# Bile acids and free fatty acids in urine of healthy human adults

Urine from healthy adult volunteers, collected as healthy controls in a gallstone study, was analysed with a targeted, calibrated reversed-phase LC-MRM panel of bile acids, including sulfated and conjugated forms, and free fatty acids. Most bile acids circulate between liver and gut, and only a small share is cleared by the kidneys, mainly after sulfation.

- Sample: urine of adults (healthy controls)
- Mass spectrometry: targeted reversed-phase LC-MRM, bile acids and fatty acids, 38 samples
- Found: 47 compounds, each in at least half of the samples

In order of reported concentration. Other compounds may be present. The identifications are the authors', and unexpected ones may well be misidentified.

FA 8:0;O; Glycolithocholic acid 3-sulfate; Glycodeoxycholic acid 3-sulfate; Glycochenodeoxycholic acid 3-sulfate; Linoleic acid; Oleic acid; FA 18:0;O; Ursocholic acid; FA 20:3; FA 10:1; FA 22:3; Norcholic acid; FA 18:2; Taurolithocholic acid 3-sulfate; Arachidonic acid; FA 18:1.
Docosahexaenoic acid; FA 20:2; Hyocholic acid; Adrenic acid; Cholic acid; FA 20:0; Glycocholic acid; 12-Oxochenodeoxycholic acid; Taurodeoxycholic acid 3-sulfate; FA 22:5; Erucic acid; FA 19:1; 7-Oxodeoxycholic acid; FA 12:0;O2; omega-Muricholic acid; Phytanic acid.
Chenodeoxycholic acid 3-sulfate; Glycocholic acid 3-sulfate; Deoxycholic acid 3-sulfate; alpha-Muricholic acid; FA 18:4; Isodeoxycholic acid; Chenodeoxycholic acid; Glycodeoxycholic acid; Tauro-alpha-muricholic acid; Tauro-beta-muricholic acid; Docosapentaenoic acid; Lithocholic acid 3-sulfate; 3-Epideoxycholic acid; Hyodeoxycholic acid; 3-Oxodeoxycholic acid.

Among the bile acids, the 3-sulfated glycine conjugates of lithocholic, deoxycholic and chenodeoxycholic acid rank highest, far above unsulfated glycodeoxycholic and chenodeoxycholic acid. This fits sulfation as the main route for renal bile acid elimination. There are 38 samples but only 33 healthy controls were recruited, so some samples are repeats from the same people.